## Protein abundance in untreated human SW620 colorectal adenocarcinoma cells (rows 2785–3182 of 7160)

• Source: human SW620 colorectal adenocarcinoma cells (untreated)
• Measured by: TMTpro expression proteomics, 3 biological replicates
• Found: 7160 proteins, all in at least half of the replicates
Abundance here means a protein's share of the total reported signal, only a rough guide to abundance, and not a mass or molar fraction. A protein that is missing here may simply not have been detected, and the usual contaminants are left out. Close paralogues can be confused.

| gene | protein name | share (ppm) |
| --- | --- | --- |
| HDHD5 | Haloacid dehalogenase-like hydrolase domain-containing 5 | 33 |
| MRPL38 | Large ribosomal subunit protein mL38 | 33 |
| AKT1 | RAC-alpha serine/threonine-protein kinase | 33 |
| ALKBH5 | RNA demethylase ALKBH5 | 33 |
| ARHGEF1 | Rho guanine nucleotide exchange factor 1 | 33 |
| PHLDA1 | Pleckstrin homology-like domain family A member 1 | 33 |
| C8orf33 | UPF0488 protein C8orf33 | 33 |
| NEK9 | Serine/threonine-protein kinase Nek9 | 33 |
| NUDT3 | Diphosphoinositol polyphosphate phosphohydrolase 1 | 33 |
| PAIP1 | Polyadenylate-binding protein-interacting protein 1 | 33 |
| TCAF1 | TRPM8 channel-associated factor 1 | 33 |
| TTC4 | Tetratricopeptide repeat protein 4 | 33 |
| IGF2 | Insulin-like growth factor 2 | 33 |
| TOE1 | Target of EGR1 protein 1 | 33 |
| TK1 | Thymidine kinase, cytosolic | 33 |
| BRD4 | Bromodomain-containing protein 4 | 33 |
| INTS11 | Integrator complex subunit 11 | 33 |
| CC2D1A | Coiled-coil and C2 domain-containing protein 1A | 33 |
| MICU1 | Calcium uptake protein 1, mitochondrial | 33 |
| RASA3 | Ras GTPase-activating protein 3 | 33 |
| MAPRE2 | Microtubule-associated protein RP/EB family member 2 | 33 |
| CORO7 | Coronin-7 | 33 |
| ANAPC7 | Anaphase-promoting complex subunit 7 | 33 |
| BCL2L13 | Bcl-2-like protein 13 | 33 |
| RBBP6 | E3 ubiquitin-protein ligase RBBP6 | 33 |
| ALDH3A2 | Aldehyde dehydrogenase family 3 member A2 | 33 |
| NRAS | GTPase NRas | 33 |
| LARS2 | Leucine--tRNA ligase, mitochondrial | 33 |
| SPCS3 | Signal peptidase complex subunit 3 | 33 |
| NOP53 | Ribosome biogenesis protein NOP53 | 33 |
| SSR3 | Translocon-associated protein subunit gamma | 33 |
| MRPL57 | Large ribosomal subunit protein mL63 | 32 |
| BID | BH3-interacting domain death agonist | 32 |
| NAA25 | N-alpha-acetyltransferase 25, NatB auxiliary subunit | 32 |
| ISCU | Iron-sulfur cluster assembly enzyme ISCU | 32 |
| AP3S1 | AP-3 complex subunit sigma-1 | 32 |
| UBE2E1 | Ubiquitin-conjugating enzyme E2 E1 | 32 |
| GNAI1 | Guanine nucleotide-binding protein G(i) subunit alpha-1 | 32 |
| STXBP1 | Syntaxin-binding protein 1 | 32 |
| NDUFB9 | NADH dehydrogenase [ubiquinone] 1 beta subcomplex subunit 9 | 32 |
| F11R | Junctional adhesion molecule A | 32 |
| EPHX1 | Epoxide hydrolase 1 | 32 |
| IKBKG | NF-kappa-B essential modulator | 32 |
| DMAP1 | DNA methyltransferase 1-associated protein 1 | 32 |
| ATPAF1 | ATP synthase mitochondrial F1 complex assembly factor 1 | 32 |
| MRPL14 | Large ribosomal subunit protein uL14m | 32 |
| UPF2 | Regulator of nonsense transcripts 2 | 32 |
| DUS3L | tRNA-dihydrouridine(47) synthase [NAD(P)(+)]-like | 32 |
| ERAL1 | GTPase Era, mitochondrial | 32 |
| CASP6 | Caspase-6 | 32 |
| UQCC2 | Ubiquinol-cytochrome c reductase complex assembly factor 2 | 32 |
| UPP1 | Uridine phosphorylase 1 | 32 |
| ESRP2 | Epithelial splicing regulatory protein 2 | 32 |
| PTCD3 | Small ribosomal subunit protein mS39 | 32 |
| SPTLC2 | Serine palmitoyltransferase 2 | 32 |
| CAMSAP3 | Calmodulin-regulated spectrin-associated protein 3 | 32 |
| CREB1 | Cyclic AMP-responsive element-binding protein 1 | 32 |
| EXOC7 | Exocyst complex component 7 | 32 |
| ELOF1 | Transcription elongation factor 1 homolog | 32 |
| MAN2B1 | Lysosomal alpha-mannosidase | 32 |
| L1CAM | Neural cell adhesion molecule L1 | 32 |
| TOM1 | Target of Myb1 membrane trafficking protein | 32 |
| TUBGCP2 | Gamma-tubulin complex component 2 | 32 |
| GNS | N-acetylglucosamine-6-sulfatase | 32 |
| LAMB1 | Laminin subunit beta-1 | 32 |
| LAMP2 | Lysosome-associated membrane glycoprotein 2 | 32 |
| IMP3 | U3 small nucleolar ribonucleoprotein protein IMP3 | 32 |
| CDK7 | Cyclin-dependent kinase 7 | 32 |
| SDAD1 | Protein SDA1 homolog | 32 |
| PCF11 | Pre-mRNA cleavage complex 2 protein Pcf11 | 32 |
| RAP1GDS1 | Rap1 GTPase-GDP dissociation stimulator 1 | 32 |
| GATD1 | Glutamine amidotransferase-like class 1 domain-containing protein 1 | 32 |
| BAG1 | BAG family molecular chaperone regulator 1 | 32 |
| PPP1R18 | Phostensin | 32 |
| SPG21 | Maspardin | 31 |
| NFKB1 | Nuclear factor NF-kappa-B p105 subunit | 31 |
| RPL26L1 | Ribosomal protein uL24-like | 31 |
| FADD | FAS-associated death domain protein | 31 |
| LSR | Lipolysis-stimulated lipoprotein receptor | 31 |
| TAF7 | Transcription initiation factor TFIID subunit 7 | 31 |
| COPS7A | COP9 signalosome complex subunit 7a | 31 |
| PAPSS1 | Bifunctional 3'-phosphoadenosine 5'-phosphosulfate synthase 1 | 31 |
| COL6A1 | Collagen alpha-1(VI) chain | 31 |
| CGN | Cingulin | 31 |
| ABCC1 | Multidrug resistance-associated protein 1 | 31 |
| ZMYM3 | Zinc finger MYM-type protein 3 | 31 |
| NDUFS6 | NADH dehydrogenase [ubiquinone] iron-sulfur protein 6, mitochondrial | 31 |
| ATL2 | Atlastin-2 | 31 |
| ABHD12 | Lysophosphatidylserine lipase ABHD12 | 31 |
| PACSIN3 | Protein kinase C and casein kinase substrate in neurons protein 3 | 31 |
| MRPS30 | Large ribosomal subunit protein mL65 | 31 |
| GNAS | Guanine nucleotide-binding protein G(s) subunit alpha isoforms XLas | 31 |
| PEX19 | Peroxisomal biogenesis factor 19 | 31 |
| PHF23 | PHD finger protein 23 | 31 |
| ASH2L | Set1/Ash2 histone methyltransferase complex subunit ASH2 | 31 |
| MYCBP2 | E3 ubiquitin-protein ligase MYCBP2 | 31 |
| SLC25A12 | Electrogenic aspartate/glutamate antiporter SLC25A12, mitochondrial | 31 |
| GCDH | Glutaryl-CoA dehydrogenase, mitochondrial | 31 |
| MPZL1 | Myelin protein zero-like protein 1 | 31 |
| VRK1 | Serine/threonine-protein kinase VRK1 | 31 |
| DAP3 | Small ribosomal subunit protein mS29 | 31 |
| CDC40 | Pre-mRNA-processing factor 17 | 31 |
| CUTC | Copper homeostasis protein cutC homolog | 31 |
| INCENP | Inner centromere protein | 31 |
| CLSPN | Claspin | 31 |
| MRPL30 | Large ribosomal subunit protein uL30m | 31 |
| KIF1B | Kinesin-like protein KIF1B | 31 |
| KMT2A | Histone-lysine N-methyltransferase 2A | 31 |
| HMG20A | High mobility group protein 20A | 31 |
| CDH1 | Cadherin-1 | 31 |
| RABGEF1 | Rab5 GDP/GTP exchange factor | 31 |
| ERI1 | 3'-5' exoribonuclease 1 | 31 |
| ELP4 | Elongator complex protein 4 | 31 |
| H6PD | GDH/6PGL endoplasmic bifunctional protein | 30 |
| TBCD | Tubulin-specific chaperone D | 30 |
| TOR1AIP2 | Torsin-1A-interacting protein 2 | 30 |
| PAK4 | Serine/threonine-protein kinase PAK 4 | 30 |
| KNTC1 | Kinetochore-associated protein 1 | 30 |
| CCDC137 | Coiled-coil domain-containing protein 137 | 30 |
| OSGEP | tRNA N6-adenosine threonylcarbamoyltransferase | 30 |
| GOLGB1 | Golgin subfamily B member 1 | 30 |
| MID1 | E3 ubiquitin-protein ligase Midline-1 | 30 |
| TUBGCP3 | Gamma-tubulin complex component 3 | 30 |
| RPE | Ribulose-phosphate 3-epimerase | 30 |
| LNPK | Endoplasmic reticulum junction formation protein lunapark | 30 |
| RABIF | Guanine nucleotide exchange factor MSS4 | 30 |
| TRIP11 | Thyroid receptor-interacting protein 11 | 30 |
| RCC1L | RCC1-like G exchanging factor-like protein | 30 |
| TBCE | Tubulin-specific chaperone E | 30 |
| PMF1 | Polyamine-modulated factor 1 | 30 |
| GPATCH4 | G patch domain-containing protein 4 | 30 |
| GOLM1 | Golgi membrane protein 1 | 30 |
| PPP2R1B | Serine/threonine-protein phosphatase 2A 65 kDa regulatory subunit A beta isoform | 30 |
| SCAMP1 | Secretory carrier-associated membrane protein 1 | 30 |
| PHIP | PH-interacting protein | 30 |
| EIF2D | Eukaryotic translation initiation factor 2D | 30 |
| FHOD1 | FH1/FH2 domain-containing protein 1 | 30 |
| EHBP1 | EH domain-binding protein 1 | 30 |
| DUSP12 | Dual specificity protein phosphatase 12 | 30 |
| BRD7 | Bromodomain-containing protein 7 | 30 |
| NUP58 | Nucleoporin p58/p45 | 30 |
| NUP188 | Nucleoporin NUP188 | 30 |
| NDUFB11 | NADH dehydrogenase [ubiquinone] 1 beta subcomplex subunit 11, mitochondrial | 30 |
| SKIC3 | Superkiller complex protein 3 | 30 |
| AP2A2 | AP-2 complex subunit alpha-2 | 30 |
| SBNO1 | Protein strawberry notch homolog 1 | 30 |
| IRGQ | Immunity-related GTPase family Q protein | 30 |
| RANGRF | Ran guanine nucleotide release factor | 30 |
| EVPL | Envoplakin | 30 |
| LZTFL1 | Leucine zipper transcription factor-like protein 1 | 29 |
| MOB4 | MOB-like protein phocein | 29 |
| RIDA | 2-iminobutanoate/2-iminopropanoate deaminase | 29 |
| KAT8 | Histone acetyltransferase KAT8 | 29 |
| METTL5 | rRNA N(6)-adenosine-methyltransferase METTL5 | 29 |
| SVIL | Supervillin | 29 |
| DLG3 | Disks large homolog 3 | 29 |
| MIS18A | Protein Mis18-alpha | 29 |
| CHML | Rab proteins geranylgeranyltransferase component A 2 | 29 |
| SURF4 | Surfeit locus protein 4 | 29 |
| BCKDHA | 2-oxoisovalerate dehydrogenase subunit alpha, mitochondrial | 29 |
| SHOC2 | Leucine-rich repeat protein SHOC-2 | 29 |
| DPH6 | Diphthine--ammonia ligase | 29 |
| SEMA3A | Semaphorin-3A | 29 |
| PPP4R1 | Serine/threonine-protein phosphatase 4 regulatory subunit 1 | 29 |
| NOL6 | Nucleolar protein 6 | 29 |
| TRIP4 | Activating signal cointegrator 1 | 29 |
| ATP6V1F | V-type proton ATPase subunit F | 29 |
| TMEM30A | Cell cycle control protein 50A | 29 |
| ARRB1 | Beta-arrestin-1 | 29 |
| IKBIP | Inhibitor of nuclear factor kappa-B kinase-interacting protein | 29 |
| KIF22 | Kinesin-like protein KIF22 | 29 |
| MBOAT7 | Membrane-bound acylglycerophosphatidylinositol O-acyltransferase MBOAT7 | 29 |
| SIRT1 | NAD-dependent protein deacetylase sirtuin-1 | 29 |
| CAMK4 | Calcium/calmodulin-dependent protein kinase type IV | 29 |
| AKT2 | RAC-beta serine/threonine-protein kinase | 29 |
| DCTN6 | Dynactin subunit 6 | 29 |
| TPMT | Thiopurine S-methyltransferase | 29 |
| CHCHD6 | MICOS complex subunit MIC25 | 29 |
| C17orf75 | Protein Njmu-R1 | 29 |
| SCPEP1 | Retinoid-inducible serine carboxypeptidase | 29 |
| KIF21A | Kinesin-like protein KIF21A | 29 |
| YIPF4 | Protein YIPF4 | 29 |
| DDX10 | Probable ATP-dependent RNA helicase DDX10 | 29 |
| SELENOF | Selenoprotein F | 29 |
| NOP9 | Nucleolar protein 9 | 29 |
| RAB3GAP2 | Rab3 GTPase-activating protein non-catalytic subunit | 29 |
| EED | Polycomb protein EED | 29 |
| AIDA | Axin interactor, dorsalization-associated protein | 29 |
| LAGE3 | EKC/KEOPS complex subunit LAGE3 | 29 |
| ZC3H7B | Zinc finger CCCH domain-containing protein 7B | 29 |
| CASK | Peripheral plasma membrane protein CASK | 29 |
| RBM34 | RNA-binding protein 34 | 29 |
| PPM1F | Protein phosphatase 1F | 29 |
| PON2 | Serum paraoxonase/arylesterase 2 | 29 |
| TIMM23 | Mitochondrial import inner membrane translocase subunit Tim23 | 29 |
| RRAS2 | Ras-related protein R-Ras2 | 29 |
| EFL1 | Elongation factor-like GTPase 1 | 29 |
| ARL2 | ADP-ribosylation factor-like protein 2 | 29 |
| ITCH | E3 ubiquitin-protein ligase Itchy homolog | 29 |
| SYT1 | Synaptotagmin-1 | 29 |
| SMAD2 | Mothers against decapentaplegic homolog 2 | 29 |
| SFXN3 | Sideroflexin-3 | 29 |
| ARHGEF16 | Rho guanine nucleotide exchange factor 16 | 28 |
| KIFC1 | Kinesin-like protein KIFC1 | 28 |
| TP53RK | EKC/KEOPS complex subunit TP53RK | 28 |
| FN1 | Fibronectin | 28 |
| RABL6 | Rab-like protein 6 | 28 |
| PEA15 | Astrocytic phosphoprotein PEA-15 | 28 |
| CMIP | C-Maf-inducing protein | 28 |
| TAOK1 | Serine/threonine-protein kinase TAO1 | 28 |
| USP4 | Ubiquitin carboxyl-terminal hydrolase 4 | 28 |
| ZFP91 | E3 ubiquitin-protein ligase ZFP91 | 28 |
| PDE12 | 2',5'-phosphodiesterase 12 | 28 |
| CLASP2 | CLIP-associating protein 2 | 28 |
| SSR4 | Translocon-associated protein subunit delta | 28 |
| RNF7 | RING-box protein 2 | 28 |
| FLYWCH2 | FLYWCH family member 2 | 28 |
| EXOSC1 | Exosome complex component CSL4 | 28 |
| VTI1B | Vesicle transport through interaction with t-SNAREs homolog 1B | 28 |
| DLGAP4 | Disks large-associated protein 4 | 28 |
| BACC1 | BPTF-associated chromatin complex component 1 | 28 |
| LAS1L | Ribosomal biogenesis protein LAS1L | 28 |
| NDUFB3 | NADH dehydrogenase [ubiquinone] 1 beta subcomplex subunit 3 | 28 |
| MLF2 | Myeloid leukemia factor 2 | 28 |
| MAP7 | Ensconsin | 28 |
| DOHH | Deoxyhypusine hydroxylase | 28 |
| GADD45GIP1 | Large ribosomal subunit protein mL64 | 28 |
| LYRM7 | Complex III assembly factor LYRM7 | 28 |
| N4BP1 | NEDD4-binding protein 1 | 28 |
| NDUFAF1 | Complex I intermediate-associated protein 30, mitochondrial | 28 |
| MRPL54 | Large ribosomal subunit protein mL54 | 28 |
| AFAP1L2 | Actin filament-associated protein 1-like 2 | 28 |
| NUDT9 | ADP-ribose pyrophosphatase, mitochondrial | 28 |
| ATP5MG | ATP synthase F(0) complex subunit g, mitochondrial | 28 |
| PDRG1 | p53 and DNA damage-regulated protein 1 | 28 |
| DOCK7 | Dedicator of cytokinesis protein 7 | 28 |
| BRD8 | Bromodomain-containing protein 8 | 28 |
| SCARB2 | Lysosome membrane protein 2 | 28 |
| CEP290 | Centrosomal protein of 290 kDa | 28 |
| HIKESHI | Protein Hikeshi | 28 |
| FAM133B | Protein FAM133B | 28 |
| EXOC5 | Exocyst complex component 5 | 28 |
| DDX49 | Probable ATP-dependent RNA helicase DDX49 | 28 |
| DNAJC12 | DnaJ homolog subfamily C member 12 | 28 |
| GPD1L | Glycerol-3-phosphate dehydrogenase 1-like protein | 28 |
| GID8 | Glucose-induced degradation protein 8 homolog | 28 |
| GCC2 | GRIP and coiled-coil domain-containing protein 2 | 28 |
| FIS1 | Mitochondrial fission 1 protein | 28 |
| TRIP10 | Cdc42-interacting protein 4 | 28 |
| BCAP29 | B-cell receptor-associated protein 29 | 28 |
| ARID2 | AT-rich interactive domain-containing protein 2 | 28 |
| GBF1 | Golgi-specific brefeldin A-resistance guanine nucleotide exchange factor 1 | 28 |
| WBP2 | WW domain-binding protein 2 | 28 |
| RSRC1 | Serine/Arginine-related protein 53 | 28 |
| CD63 | CD63 antigen | 28 |
| MRPL49 | Large ribosomal subunit protein mL49 | 28 |
| TSG101 | Tumor susceptibility gene 101 protein | 28 |
| RINT1 | RAD50-interacting protein 1 | 28 |
| PRCC | Proline-rich protein PRCC | 28 |
| ADGRE5 | Adhesion G protein-coupled receptor E5 | 28 |
| DNAJC13 | DnaJ homolog subfamily C member 13 | 27 |
| MRPS5 | Small ribosomal subunit protein uS5m | 27 |
| UTP25 | U3 small nucleolar RNA-associated protein 25 homolog | 27 |
| VPS28 | Vacuolar protein sorting-associated protein 28 homolog | 27 |
| EZH2 | Histone-lysine N-methyltransferase EZH2 | 27 |
| INTS3 | Integrator complex subunit 3 | 27 |
| MRPL40 | Large ribosomal subunit protein mL40 | 27 |
| PDP1 | [Pyruvate dehydrogenase [acetyl-transferring]]-phosphatase 1, mitochondrial | 27 |
| USP24 | Ubiquitin carboxyl-terminal hydrolase 24 | 27 |
| RBM15 | RNA-binding protein 15 | 27 |
| WDR11 | WD repeat-containing protein 11 | 27 |
| RIMOC1 | RAB7A-interacting MON1-CCZ1 complex subunit 1 | 27 |
| HGH1 | Protein HGH1 homolog | 27 |
| ACBD7 | Acyl-CoA-binding domain-containing protein 7 | 27 |
| GUSB | Beta-glucuronidase | 27 |
| MCCC1 | Methylcrotonoyl-CoA carboxylase subunit alpha, mitochondrial | 27 |
| VPS72 | Vacuolar protein sorting-associated protein 72 homolog | 27 |
| BAZ2A | Bromodomain adjacent to zinc finger domain protein 2A | 27 |
| BPHL | Serine hydrolase BPHL | 27 |
| GLB1 | Beta-galactosidase | 27 |
| CXADR | Coxsackievirus and adenovirus receptor | 27 |
| STRN3 | Striatin-3 | 27 |
| TTC27 | Tetratricopeptide repeat protein 27 | 27 |
| MIPEP | Mitochondrial intermediate peptidase | 27 |
| PABIR2 | PABIR family member 2 | 27 |
| MNAT1 | CDK-activating kinase assembly factor MAT1 | 27 |
| OIP5 | Protein Mis18-beta | 27 |
| ARAP1 | Arf-GAP with Rho-GAP domain, ANK repeat and PH domain-containing protein 1 | 27 |
| RPP25 | Ribonuclease P protein subunit p25 | 27 |
| SMPD4 | Sphingomyelin phosphodiesterase 4 | 27 |
| DDRGK1 | DDRGK domain-containing protein 1 | 27 |
| LRRFIP2 | Leucine-rich repeat flightless-interacting protein 2 | 27 |
| RAB5B | Ras-related protein Rab-5B | 27 |
| HOOK3 | Protein Hook homolog 3 | 27 |
| OS9 | Protein OS-9 | 27 |
| STARD10 | START domain-containing protein 10 | 27 |
| H3C15 | Histone H3.2 | 27 |
| POFUT1 | GDP-fucose protein O-fucosyltransferase 1 | 27 |
| CNOT4 | CCR4-NOT transcription complex subunit 4 | 27 |
| UBE4B | Ubiquitin conjugation factor E4 B | 27 |
| USP48 | Ubiquitin carboxyl-terminal hydrolase 48 | 27 |
| MAPK13 | Mitogen-activated protein kinase 13 | 27 |
| DHCR24 | Delta(24)-sterol reductase | 27 |
| PTK2 | Focal adhesion kinase 1 | 27 |
| STX3 | Syntaxin-3 | 27 |
| VPS18 | Vacuolar protein sorting-associated protein 18 homolog | 26 |
| CDC34 | Ubiquitin-conjugating enzyme E2 R1 | 26 |
| MAP7D1 | MAP7 domain-containing protein 1 | 26 |
| CHN1 | N-chimaerin | 26 |
| PPHLN1 | Periphilin-1 | 26 |
| GABPB1 | GA-binding protein subunit beta-1 | 26 |
| PIH1D1 | PIH1 domain-containing protein 1 | 26 |
| COX19 | Cytochrome c oxidase assembly protein COX19 | 26 |
| RPUSD2 | Pseudouridylate synthase RPUSD2 | 26 |
| MRPS7 | Small ribosomal subunit protein uS7m | 26 |
| CARMIL1 | F-actin-uncapping protein LRRC16A | 26 |
| ELP2 | Elongator complex protein 2 | 26 |
| SP3 | Transcription factor Sp3 | 26 |
| ABCD2 | ATP-binding cassette sub-family D member 2 | 26 |
| ZNF830 | Zinc finger protein 830 | 26 |
| ERBIN | Erbin | 26 |
| PGRMC2 | Membrane-associated progesterone receptor component 2 | 26 |
| FKBP2 | Peptidyl-prolyl cis-trans isomerase FKBP2 | 26 |
| XIAP | E3 ubiquitin-protein ligase XIAP | 26 |
| CKAP2 | Cytoskeleton-associated protein 2 | 26 |
| MRPL44 | Large ribosomal subunit protein mL44 | 26 |
| ATP11C | Phospholipid-transporting ATPase IG | 26 |
| AFG2A | ATPase family gene 2 protein homolog A | 26 |
| ZNF806 | Zinc finger protein 806 | 26 |
| SAP30BP | SAP30-binding protein | 26 |
| ALDH6A1 | Methylmalonate-semialdehyde/malonate-semialdehyde dehydrogenase [acylating], mitochondrial | 26 |
| PDZD11 | PDZ domain-containing protein 11 | 26 |
| KPNA4 | Importin subunit alpha-3 | 26 |
| CBR4 | 3-oxoacyl-[acyl-carrier-protein] reductase | 26 |
| BIRC5 | Baculoviral IAP repeat-containing protein 5 | 26 |
| CDC23 | Cell division cycle protein 23 homolog | 26 |
| MMS19 | MMS19 nucleotide excision repair protein homolog | 26 |
| FAM76B | Protein FAM76B | 26 |
| SCAMP4 | Secretory carrier-associated membrane protein 4 | 26 |
| THG1L | Probable tRNA(His) guanylyltransferase | 26 |
| ZNF703 | Zinc finger protein 703 | 26 |
| SELENOH | Selenoprotein H | 26 |
| ACSL1 | Long-chain-fatty-acid--CoA ligase 1 | 26 |
| AKAP1 | A-kinase anchor protein 1, mitochondrial | 26 |
| RBM33 | RNA-binding protein 33 | 26 |
| COG4 | Conserved oligomeric Golgi complex subunit 4 | 26 |
| ITPK1 | Inositol-tetrakisphosphate 1-kinase | 26 |
| NUDT19 | Acyl-coenzyme A diphosphatase NUDT19 | 26 |
| CD99 | CD99 antigen | 25 |
| WDR75 | WD repeat-containing protein 75 | 25 |
| PARG | Poly(ADP-ribose) glycohydrolase | 25 |
| COMMD9 | COMM domain-containing protein 9 | 25 |
| PEF1 | Peflin | 25 |
| ATP6V1D | V-type proton ATPase subunit D | 25 |
| FOLR1 | Folate receptor alpha | 25 |
| GAK | Cyclin-G-associated kinase | 25 |
| F11 | Coagulation factor XI | 25 |
| CNOT10 | CCR4-NOT transcription complex subunit 10 | 25 |
| MVD | Diphosphomevalonate decarboxylase | 25 |
| SLC35B2 | Adenosine 3'-phospho 5'-phosphosulfate transporter 1 | 25 |
| SETD3 | Actin-histidine N-methyltransferase | 25 |
| ARIH2 | E3 ubiquitin-protein ligase ARIH2 | 25 |
| FAM169A | Soluble lamin-associated protein of 75 kDa | 25 |
| KLC4 | Kinesin light chain 4 | 25 |
| RAB21 | Ras-related protein Rab-21 | 25 |
| PRKRIP1 | PRKR-interacting protein 1 | 25 |
| UBE2Z | Ubiquitin-conjugating enzyme E2 Z | 25 |
| REPS1 | RalBP1-associated Eps domain-containing protein 1 | 25 |
| WRNIP1 | ATPase WRNIP1 | 25 |
| MAP3K20 | Mitogen-activated protein kinase kinase kinase 20 | 25 |
| AURKB | Aurora kinase B | 25 |
| PFKFB2 | 6-phosphofructo-2-kinase/fructose-2,6-bisphosphatase 2 | 25 |
| ACAP2 | Arf-GAP with coiled-coil, ANK repeat and PH domain-containing protein 2 | 25 |
| CDC20 | Cell division cycle protein 20 homolog | 25 |
| PRMT7 | Protein arginine N-methyltransferase 7 | 25 |
| ACBD5 | Acyl-CoA-binding domain-containing protein 5 | 25 |
| RPP38 | Ribonuclease P protein subunit p38 | 25 |
| KLC2 | Kinesin light chain 2 | 25 |
| AGO2 | Protein argonaute-2 | 25 |
| NCDN | Neurochondrin | 25 |
| INTS9 | Integrator complex subunit 9 | 25 |
| POLR1B | DNA-directed RNA polymerase I subunit RPA2 | 25 |
| OARD1 | ADP-ribose glycohydrolase OARD1 | 25 |
| ATF2 | Cyclic AMP-dependent transcription factor ATF-2 | 25 |
| ARMC1 | Armadillo repeat-containing protein 1 | 25 |
| ZNF384 | Zinc finger protein 384 | 25 |
| SLC2A3 | Solute carrier family 2, facilitated glucose transporter member 3 | 25 |
| ZNF280C | Zinc finger protein 280C | 25 |
| CAVIN2 | Caveolae-associated protein 2 | 25 |
| DDX31 | ATP-dependent DNA helicase DDX31 | 25 |
| NUBP1 | Cytosolic Fe-S cluster assembly factor NUBP1 | 25 |
| SMARCD1 | SWI/SNF-related matrix-associated actin-dependent regulator of chromatin subfamily D member 1 | 25 |
| EXOC8 | Exocyst complex component 8 | 25 |
| ABCC4 | ATP-binding cassette sub-family C member 4 | 25 |
| FAIM | Fas apoptotic inhibitory molecule 1 | 25 |
| CROCC | Rootletin | 25 |
| THUMPD3 | tRNA (guanine(6)-N(2))-methyltransferase THUMP3 | 25 |
| STX6 | Syntaxin-6 | 25 |